## Homo sapiens INS, Insulin

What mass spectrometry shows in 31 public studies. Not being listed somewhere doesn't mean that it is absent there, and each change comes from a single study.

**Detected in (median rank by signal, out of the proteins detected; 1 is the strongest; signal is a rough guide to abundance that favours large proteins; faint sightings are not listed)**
pancreatic islets	rank 14 of 3600 (3 studies, 1 to 580)
iPSC-derived midbrain progenitor cells	rank 250 of 6700 (1 study)
cultured adipocytes	rank 400 of 6000 (1 study)
placenta barrier model	rank 600 of 7000 (1 study)
kidney organoids	rank 570 of 3500 (1 study)
iPSC-derived microglia	rank 920 of 4800 (2 studies, 130 to 1700)
pancreas	rank 940 of 2600 (2 studies, 880 to 990)
exocrine pancreas parenchyma	rank 980 of 2500 (1 study)
iPSC-derived midbrain dopaminergic neurons	rank 2200 of 6800 (2 studies, 55 to 4400)
iPSC-derived cardiomyocytes	rank 3100 of 11000 (1 study)
HepaRG cells	rank 1400 of 2200 (1 study)
differentiated neural progenitor cells	rank 2500 of 5900 (1 study)
iPSC-derived neural cells	rank 3000 of 8300 (1 study)
N/TERT-1 keratinocytes	rank 3200 of 6900 (1 study)
iPS cells	rank 2300 of 3400 (1 study)
pancreatic tumor	rank 3600 of 8200 (2 studies, 2300 to 4900)

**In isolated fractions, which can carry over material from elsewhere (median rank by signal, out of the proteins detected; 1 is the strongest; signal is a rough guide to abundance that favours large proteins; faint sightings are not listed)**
HBEC34-KT cells, culture medium	rank 57 of 5000 (1 study)
N/TERT keratinocytes, cell surface	rank 73 of 2800 (1 study)
HEK293T cells, culture medium	rank 70 of 1600 (1 study)
glioma cells, extracellular vesicles	rank 92 of 980 (1 study)
breast cancer cell lines, culture medium	rank 120 of 1500 (1 study)
iPSC-derived cortical neurons, insoluble fraction	rank 420 of 3200 (1 study)
engineered vascular tissue, ECM-enriched extract (guanidine)	rank 760 of 7800 (1 study)
engineered vascular tissue, soluble extract	rank 2300 of 8100 (1 study)

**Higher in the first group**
day 4 of differentiation vs day 0 iPSCs — human Ff-I01 iPSCs differentiated into hepatocyte-like cells in 2D culture — 3.9-fold (n=2)
day 13 of differentiation vs day 0 iPSCs — human Ff-I01 iPSCs differentiated into hepatocyte-like cells in 2D culture — 18-fold (n=3)
day 17 of differentiation vs day 0 iPSCs — human Ff-I01 iPSCs differentiated into hepatocyte-like cells in 2D culture — 2.6-fold (n=2)
day 8 vs day 0 of neuronal induction, 3D culture — human ReNcell neural stem cells differentiated into neurons — 5.8-fold (n=2)

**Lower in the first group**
pancreatic ductal adenocarcinoma vs normal — formalin-fixed paraffin-embedded pancreas tissue from people — 2.8-fold (n=9)
day 3 vs day 0 of neuronal induction, 2D culture — human ReNcell neural stem cells differentiated into neurons — 2-fold (n=2)